**LCN15 – Lipocalin-15 in Homo sapiens**

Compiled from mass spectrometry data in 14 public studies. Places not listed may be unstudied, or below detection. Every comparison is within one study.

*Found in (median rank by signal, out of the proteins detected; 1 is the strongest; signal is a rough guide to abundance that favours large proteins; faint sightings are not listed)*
olfactory mucosa	no. 370 of 3300 (1 study)
nasal secretions	no. 310 of 1400 (1 study)
amniotic fluid	no. 450 of 1700 (2 studies, 200 to 700)
seminal plasma	no. 450 of 780 (1 study)
sputum	no. 510 of 960 (1 study)
upper respiratory tract swabs (Homo sapiens with Severe acute respiratory syndrome coronavirus 2)	no. 580 of 1200 (1 study)
semen	no. 730 of 1800 (1 study)
sperm	no. 2800 of 4000 (3 studies, 1400 to 5900)
bronchoalveolar lavage fluid	no. 3100 of 4600 (1 study)
colon organoids	no. 4500 of 7400 (1 study)

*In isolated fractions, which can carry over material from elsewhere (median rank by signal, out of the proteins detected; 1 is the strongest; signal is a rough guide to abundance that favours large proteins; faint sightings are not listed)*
pancreatic cancer stem cells, culture medium	no. 260 of 1400 (1 study)

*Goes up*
albumin-depleted amniotic fluid from pregnant women | about 31-33 weeks vs about 20 weeks of gestation | 1.9× (n=7)
extracellular vesicles isolated from human amniotic fluid | term vs second trimester gestation | 10× (n=6)